Proteins in the nuclear fraction of human U2OS osteosarcoma cells (1 to 159 of 1593)

U2OS osteosarcoma cells carrying a non-targeting control siRNA were lysed with a mild detergent. Nuclei were pelleted, washed and extracted with sonication, and the soluble nuclear proteins were digested and measured by label-free mass spectrometry.

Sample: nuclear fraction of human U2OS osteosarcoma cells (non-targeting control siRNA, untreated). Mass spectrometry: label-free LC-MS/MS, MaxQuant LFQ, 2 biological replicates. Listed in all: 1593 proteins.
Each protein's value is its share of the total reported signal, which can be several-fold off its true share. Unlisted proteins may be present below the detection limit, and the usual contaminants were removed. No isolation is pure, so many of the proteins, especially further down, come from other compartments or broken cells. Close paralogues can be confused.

H2BC4/H2BC12/H2BC12L – Histone H2B type 1-C/E/F/G/I [P62807]; 10%, annotated in: nucleus and chromosome
H4C1 – Histone H4 [P62805]; 5.7%, annotated in: nucleus and chromosome
ACTG1 – Actin, cytoplasmic 2 [P63261]; 5.4%, annotated in: cytoplasm and cytoskeleton
H2AC20/H2AC18 – Histone H2A type 2-C [Q16777]; 4.2%, annotated in: nucleus and chromosome
VIM/DES/PRPH – Vimentin [P08670]; 3.1%, annotated in: cytoplasm and cytoskeleton
H3-3A – Histone H3.3 [P84243]; 2%, annotated in: nucleus and chromosome
KRT8/KRT84 – Keratin, type II cytoskeletal 8 [P05787]; 1.7%, annotated in: cytoplasm and nucleus
KRT18/KRT35 – Keratin, type I cytoskeletal 18 [P05783]; 1.4%, annotated in: nucleus and cytoplasm
HNRNPA2B1 – Heterogeneous nuclear ribonucleoproteins A2/B1 [P22626]; 1.3%, annotated in: nucleus and nucleoplasm
NPM1 – Nucleophosmin [P06748]; 1.3%, annotated in: nucleus and nucleolus
H2BC21/H2BC3/H2BC17/… – Histone H2B type 2-E [Q16778]; 1.2%, annotated in: nucleus and chromosome
HNRNPC – Heterogeneous nuclear ribonucleoproteins C1/C2 [P07910]; 1.1%, annotated in: nucleus
HNRNPA1 – Heterogeneous nuclear ribonucleoprotein A1 [P09651]; 1%, annotated in: nucleus and cytoplasm
HNRNPD – Heterogeneous nuclear ribonucleoprotein D0 [Q14103]; 0.97%, annotated in: nucleus and cytoplasm
BAZ1A – Bromodomain adjacent to zinc finger domain protein 1A [Q9NRL2]; 0.93%, annotated in: nucleus
SRSF3 – Serine/arginine-rich splicing factor 3 [P84103]; 0.78%, annotated in: nucleus and cytoplasm
HNRNPU – Heterogeneous nuclear ribonucleoprotein U [Q00839]; 0.65%, annotated in: nucleus and chromosome
HNRNPK – Heterogeneous nuclear ribonucleoprotein K [P61978]; 0.63%, annotated in: cytoplasm and nucleus
HNRNPA3 – Heterogeneous nuclear ribonucleoprotein A3 [P51991]; 0.55%, annotated in: nucleus
SFPQ – Splicing factor, proline- and glutamine-rich [P23246]; 0.53%, annotated in: nucleus and cytoplasm
H1-4/H1-6 – Histone H1.4 [P10412]; 0.52%, annotated in: nucleus and chromosome
SLC25A5/SLC25A31 – ADP/ATP translocase 2 [P05141]; 0.51%, annotated in: mitochondrion and membrane
ACTN4/ACTN3 – Alpha-actinin-4 [O43707]; 0.51%, annotated in: nucleus and cytoplasm
NCL – Nucleolin [P19338]; 0.47%, annotated in: nucleus and nucleolus
HNRNPL – Heterogeneous nuclear ribonucleoprotein L [P14866]; 0.47%, annotated in: nucleus and nucleoplasm
TPM1 – Tropomyosin alpha-1 chain [P09493]; 0.47%, annotated in: cytoplasm and cytoskeleton
SRSF1 – Serine/arginine-rich splicing factor 1 [Q07955]; 0.46%, annotated in: cytoplasm and nucleus
SRSF7 – Serine/arginine-rich splicing factor 7 [Q16629]; 0.44%, annotated in: nucleus and cytoplasm
CALM3/CALM2/CALM1/… – Calmodulin-3 [P0DP25]; 0.43%, annotated in: cytoplasm and cytoskeleton
VDAC1 – Non-selective voltage-gated ion channel VDAC1 [P21796]; 0.43%, annotated in: mitochondrion and cell membrane
SNRPD3 – Small nuclear ribonucleoprotein Sm D3 [P62318]; 0.42%, annotated in: cytoplasm and cytosol
RPLP2/RPLP1 – Large ribosomal subunit protein P2 [P05387]; 0.41%
HNRNPAB – Heterogeneous nuclear ribonucleoprotein A/B [Q99729]; 0.41%, annotated in: nucleus and cytoplasm
CBX1 – Chromobox protein homolog 1 [P83916]; 0.4%, annotated in: nucleus
KRT7 – Keratin, type II cytoskeletal 7 [P08729]; 0.39%, annotated in: cytoplasm
NUP205 – Nuclear pore complex protein Nup205 [Q92621]; 0.38%, annotated in: nucleus and nuclear pore complex
RPLP1 – Large ribosomal subunit protein P1 [P05386]; 0.38%
RBM3 – RNA-binding protein 3 [P98179]; 0.35%, annotated in: nucleus and cytoplasm
FUS – RNA-binding protein FUS [P35637]; 0.35%, annotated in: nucleus
NONO – Non-POU domain-containing octamer-binding protein [Q15233]; 0.34%, annotated in: nucleus and nucleolus
HNRNPM – Heterogeneous nuclear ribonucleoprotein M [P52272]; 0.33%, annotated in: nucleus and nucleolus
SRSF2 – Serine/arginine-rich splicing factor 2 [Q01130]; 0.32%, annotated in: nucleus and nucleoplasm
DHRS2 – Dehydrogenase/reductase SDR family member 2, mitochondrial [Q13268]; 0.31%, annotated in: mitochondrion and nucleus
PLEC – Plectin [Q15149]; 0.3%, annotated in: cytoplasm and cytoskeleton
VDAC2 – Non-selective voltage-gated ion channel VDAC2 [P45880]; 0.3%, annotated in: mitochondrion and membrane
SRSF6 – Serine/arginine-rich splicing factor 6 [Q13247]; 0.29%, annotated in: nucleus
DDX5 – Probable ATP-dependent RNA helicase DDX5 [P17844]; 0.29%, annotated in: nucleus and nucleolus
RBMX/RBMXL2/RBMXL3 – RNA-binding motif protein, X chromosome [P38159]; 0.28%, annotated in: nucleus
H2AZ2/H2AZ1 – Histone H2A.V [Q71UI9]; 0.28%, annotated in: nucleus and chromosome
LMNA – Prelamin-A/C [P02545]; 0.28%, annotated in: nucleus and nucleoplasm
DDX39B – Spliceosome RNA helicase DDX39B [Q13838]; 0.26%, annotated in: nucleus and cytoplasm
HNRNPR – Heterogeneous nuclear ribonucleoprotein R [O43390]; 0.26%, annotated in: nucleus and microsome
HNRNPA0 – Heterogeneous nuclear ribonucleoprotein A0 [Q13151]; 0.26%, annotated in: nucleus
SNRPF – Small nuclear ribonucleoprotein F [P62306]; 0.26%, annotated in: cytoplasm and cytosol
HSPA8 – Heat shock cognate 71 kDa protein [P11142]; 0.25%, annotated in: cytoplasm and melanosome
ERH – Enhancer of rudimentary homolog [P84090]; 0.25%, annotated in: nucleus
LMNB1 – Lamin-B1 [P20700]; 0.24%, annotated in: nucleus
HNRNPH1 – Heterogeneous nuclear ribonucleoprotein H [P31943]; 0.24%, annotated in: nucleus and nucleoplasm
HNRNPDL – Heterogeneous nuclear ribonucleoprotein D-like [O14979]; 0.23%, annotated in: nucleus and cytoplasm
RPS12 – Small ribosomal subunit protein eS12 [P25398]; 0.22%, annotated in: cytoplasm and nucleus
DHX9 – ATP-dependent RNA helicase A [Q08211]; 0.22%, annotated in: nucleus and nucleoplasm
SYNCRIP – Heterogeneous nuclear ribonucleoprotein Q [O60506]; 0.21%, annotated in: cytoplasm and microsome
CBX5 – Chromobox protein homolog 5 [P45973]; 0.21%, annotated in: nucleus and chromosome
HNRNPH3 – Heterogeneous nuclear ribonucleoprotein H3 [P31942]; 0.21%, annotated in: nucleus
FLNA – Filamin-A [P21333]; 0.21%, annotated in: cytoplasm and cell cortex
RPSA – Small ribosomal subunit protein uS2 [P08865]; 0.21%, annotated in: cell membrane and cytoplasm
SNRPE – Small nuclear ribonucleoprotein E [P62304]; 0.21%, annotated in: cytoplasm and cytosol
HMGA1 – High mobility group protein HMG-I/HMG-Y [P17096]; 0.2%, annotated in: nucleus and chromosome
COX6B1 – Cytochrome c oxidase subunit 6B1 [P14854]; 0.19%, annotated in: mitochondrion
TRA2B – Transformer-2 protein homolog beta [P62995]; 0.19%, annotated in: nucleus
ALYREF – THO complex subunit 4 [Q86V81]; 0.19%, annotated in: nucleus and cytoplasm
SNRPB/SNRPN – Small nuclear ribonucleoprotein-associated proteins B and B' [P14678]; 0.18%, annotated in: cytoplasm and cytosol
RPS6 – Small ribosomal subunit protein eS6 [P62753]; 0.18%, annotated in: cytoplasm and nucleus
ACTN1 – Alpha-actinin-1 [P12814]; 0.18%, annotated in: cytoplasm and cytoskeleton
RALY – RNA-binding protein Raly [Q9UKM9]; 0.18%, annotated in: nucleus
MATR3 – Matrin-3 [P43243]; 0.17%, annotated in: nucleus
LGALS1 – Galectin-1 [P09382]; 0.17%, annotated in: secreted and extracellular space
RPL4 – Large ribosomal subunit protein uL4 [P36578]; 0.17%, annotated in: cytoplasm
CLTC – Clathrin heavy chain 1 [Q00610]; 0.16%, annotated in: cytoplasmic vesicle membrane and membrane
RPL18 – Large ribosomal subunit protein eL18 [Q07020]; 0.16%, annotated in: cytoplasm and cytosol
FLNB – Filamin-B [O75369]; 0.16%, annotated in: cytoplasm and cell cortex
RPS10/RPS10P5 – Small ribosomal subunit protein eS10 [P46783]; 0.16%, annotated in: cytoplasm and nucleus
MT-CO2 – Cytochrome c oxidase subunit 2 [P00403]; 0.16%, annotated in: mitochondrion
COX5A – Cytochrome c oxidase subunit 5A, mitochondrial [P20674]; 0.16%, annotated in: mitochondrion
RPS28 – Small ribosomal subunit protein eS28 [P62857]; 0.16%, annotated in: cytoplasm and cytosol
PTBP1 – Polypyrimidine tract-binding protein 1 [P26599]; 0.15%, annotated in: nucleus
SNRPG/SNRPGP15 – Small nuclear ribonucleoprotein G [P62308]; 0.15%, annotated in: cytoplasm and cytosol
RPS9 – Small ribosomal subunit protein uS4 [P46781]; 0.15%, annotated in: cytoplasm and nucleus
RACK1 – Small ribosomal subunit protein RACK1 [P63244]; 0.15%, annotated in: cell membrane and cytoplasm
CBX3 – Chromobox protein homolog 3 [Q13185]; 0.14%, annotated in: nucleus
RPL6 – Large ribosomal subunit protein eL6 [Q02878]; 0.14%, annotated in: cytoplasm and cytosol
RPLP0/RPLP0P6 – Large ribosomal subunit protein uL10 [P05388]; 0.14%, annotated in: nucleus and cytoplasm
TAF15 – TATA-binding protein-associated factor 2N [Q92804]; 0.14%, annotated in: nucleus and cytoplasm
DBN1 – Drebrin [Q16643]; 0.14%, annotated in: cytoplasm and cell projection
ILF2 – Interleukin enhancer-binding factor 2 [Q12905]; 0.14%, annotated in: nucleus and nucleolus
HMGN2 – Non-histone chromosomal protein HMG-17 [P05204]; 0.14%, annotated in: nucleus and cytoplasm
RPL30 – Large ribosomal subunit protein eL30 [P62888]; 0.14%, annotated in: cytoplasm
RPS27A/UBA52/UBB/… – Ubiquitin-ribosomal protein eS31 fusion protein [P62979]; 0.14%, annotated in: cytoplasm and nucleus
RPS7 – Small ribosomal subunit protein eS7 [P62081]; 0.14%, annotated in: cytoplasm and cytoskeleton
ANXA2/ANXA2P2 – Annexin A2 [P07355]; 0.13%, annotated in: secreted and extracellular space
TRA2A – Transformer-2 protein homolog alpha [Q13595]; 0.13%, annotated in: nucleus
RPS8 – Small ribosomal subunit protein eS8 [P62241]; 0.13%, annotated in: cytoplasm and membrane
SNRPD2 – Small nuclear ribonucleoprotein Sm D2 [P62316]; 0.13%, annotated in: cytoplasm and cytosol
SNRPD1 – Small nuclear ribonucleoprotein Sm D1 [P62314]; 0.13%, annotated in: cytoplasm and cytosol
ELAVL1/ELAVL2/ELAVL4 – ELAV-like protein 1 [Q15717]; 0.13%, annotated in: cytoplasm and nucleus
RPS18 – Small ribosomal subunit protein uS13 [P62269]; 0.13%, annotated in: cytoplasm
RBBP4 – Histone-binding protein RBBP4 [Q09028]; 0.13%, annotated in: nucleus and chromosome
EEF1A1/EEF1A1P5 – Elongation factor 1-alpha 1 [P68104]; 0.13%, annotated in: cytoplasm and nucleus
EIF4A3 – Eukaryotic initiation factor 4A-III [P38919]; 0.13%, annotated in: nucleus and cytoplasm
RPL5 – Large ribosomal subunit protein uL18 [P46777]; 0.13%, annotated in: cytoplasm and nucleus
KIF20A – Kinesin-like protein KIF20A [O95235]; 0.13%, annotated in: Golgi and cytoplasm
RPL12 – Large ribosomal subunit protein uL11 [P30050]; 0.12%, annotated in: cytoplasm
NES – Nestin [P48681]; 0.12%
KHDRBS1/KHDRBS2 – KH domain-containing, RNA-binding, signal transduction-associated protein 1 [Q07666]; 0.12%, annotated in: nucleus and cytoplasm
RPS3A – Small ribosomal subunit protein eS1 [P61247]; 0.12%, annotated in: cytoplasm and nucleus
H2AC6/H2AC25/H2AC4 – Histone H2A type 1-C [Q93077]; 0.12%, annotated in: nucleus and chromosome
MACROH2A1 – Core histone macro-H2A.1 [O75367]; 0.12%, annotated in: nucleus and chromosome
TUBB/TUBB8B/TUBB1 – Tubulin beta chain [P07437]; 0.12%, annotated in: cytoplasm and cytoskeleton
PRPF19 – Pre-mRNA-processing factor 19 [Q9UMS4]; 0.12%, annotated in: nucleus and nucleoplasm
GNB2 – Guanine nucleotide-binding protein G(I)/G(S)/G(T) subunit beta-2 [P62879]; 0.12%, annotated in: cytoplasm and perinuclear region
SNRPC – U1 small nuclear ribonucleoprotein C [P09234]; 0.11%, annotated in: nucleus
MYL6 – Myosin light polypeptide 6 [P60660]; 0.11%
RPS3 – Small ribosomal subunit protein uS3 [P23396]; 0.11%, annotated in: cytoplasm and nucleus
H1-0 – Histone H1.0 [P07305]; 0.11%, annotated in: nucleus and chromosome
RPL15 – Large ribosomal subunit protein eL15 [P61313]; 0.11%, annotated in: cytoplasm
RPS16 – Small ribosomal subunit protein uS9 [P62249]; 0.11%, annotated in: cytoplasm and nucleus
RPS23 – Small ribosomal subunit protein uS12 [P62266]; 0.11%, annotated in: cytoplasm and cytosol
RPL7 – Large ribosomal subunit protein uL30 [P18124]; 0.11%, annotated in: cytoplasm
RPS21 – Small ribosomal subunit protein eS21 [P63220]; 0.11%, annotated in: cytoplasm and cytosol
RPL27 – Large ribosomal subunit protein eL27 [P61353]; 0.11%, annotated in: cytoplasm and cytosol
YBX1 – Y-box-binding protein 1 [P67809]; 0.11%, annotated in: cytoplasm and nucleus
RPS4X – Small ribosomal subunit protein eS4, X isoform [P62701]; 0.11%, annotated in: cytoplasm and nucleus
RPS11 – Small ribosomal subunit protein uS17 [P62280]; 0.11%, annotated in: cytoplasm and nucleus
TPM3 – Tropomyosin alpha-3 chain [P06753]; 0.11%, annotated in: cytoplasm and cytoskeleton
RPL11 – Large ribosomal subunit protein uL5 [P62913]; 0.11%, annotated in: nucleus and nucleolus
RPL21 – Large ribosomal subunit protein eL21 [P46778]; 0.11%, annotated in: cytoplasm and cytosol
SPTBN1 – Spectrin beta chain, non-erythrocytic 1 [Q01082]; 0.1%, annotated in: cytoplasm and cytoskeleton
TUBA1B/TUBA4B – Tubulin alpha-1B chain [P68363]; 0.1%, annotated in: cytoplasm and cytoskeleton
GNAI2 – Guanine nucleotide-binding protein G(i) subunit alpha-2 [P04899]; 0.1%, annotated in: cytoplasm and cytoskeleton
RPL23 – Large ribosomal subunit protein uL14 [P62829]; 0.1%, annotated in: cytoplasm
SF3B3 – Splicing factor 3B subunit 3 [Q15393]; 0.1%, annotated in: nucleus
COX5B – Cytochrome c oxidase subunit 5B, mitochondrial [P10606]; 0.1%, annotated in: mitochondrion
RPL36AL – Ribosomal protein eL42-like [Q969Q0]; 0.1%, annotated in: cytoplasm
SNRPA – U1 small nuclear ribonucleoprotein A [P09012]; 0.1%, annotated in: nucleus
RPL38 – Large ribosomal subunit protein eL38 [P63173]; 0.1%, annotated in: cytoplasm
SPTAN1 – Spectrin alpha chain, non-erythrocytic 1 [Q13813]; 0.099%, annotated in: cytoplasm and cytoskeleton
RPL13A/RPL13AP3 – Large ribosomal subunit protein uL13 [P40429]; 0.098%, annotated in: cytoplasm
UQCRC1/PMPCB – Cytochrome b-c1 complex subunit 1, mitochondrial [P31930]; 0.097%, annotated in: mitochondrion
COX7A2 – Cytochrome c oxidase subunit 7A2, mitochondrial [P14406]; 0.097%, annotated in: mitochondrion
RPL23A – Large ribosomal subunit protein uL23 [P62750]; 0.097%, annotated in: cytoplasm and nucleus
HNRNPF – Heterogeneous nuclear ribonucleoprotein F [P52597]; 0.096%, annotated in: nucleus and nucleoplasm
RPL10/RPL10L – Large ribosomal subunit protein uL16 [P27635]; 0.094%, annotated in: cytoplasm
CORO1C/CORO6 – Coronin-1C [Q9ULV4]; 0.094%, annotated in: cell membrane and cell projection
TJP1 – Tight junction protein 1 [Q07157]; 0.094%, annotated in: cell membrane and cell junction
RPL3/RPL3L – Large ribosomal subunit protein uL3 [P39023]; 0.093%, annotated in: nucleus and nucleolus
VDAC3 – Non-selective voltage-gated ion channel VDAC3 [Q9Y277]; 0.091%, annotated in: mitochondrion and membrane
BANF1 – Barrier-to-autointegration factor [O75531]; 0.09%, annotated in: nucleus and chromosome
MYL12A/MYL12B/MYL9 – Myosin regulatory light chain 12A [P19105]; 0.09%
RPS27L – Ribosomal protein eS27-like [Q71UM5]; 0.089%

Histones, hnRNPs, SR splicing factors, nucleophosmin and HP1-beta (CBX1) rank highly, consistent with nuclear material. Vimentin and mitochondrial VDAC proteins are also abundant, so the fraction is not free of cytoplasmic and mitochondrial contamination.